## Gallus gallus DAO domain-containing protein (FOXRED1)

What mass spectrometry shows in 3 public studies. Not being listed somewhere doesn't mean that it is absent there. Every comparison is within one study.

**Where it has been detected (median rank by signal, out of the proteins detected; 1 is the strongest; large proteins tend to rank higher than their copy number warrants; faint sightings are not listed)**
- liver; rank 790 of 5300 (1 study)

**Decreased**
- day 15 vs day 1 of chondrogenic culture — chondrogenic micromass cultures from chicken embryonic limb bud chondroprogenitor cells — 2-fold (n=3)

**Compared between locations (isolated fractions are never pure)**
- migrasomes (trypsin) vs cell body — Gallus gallus embryo cells — 1.7-fold higher (n=2)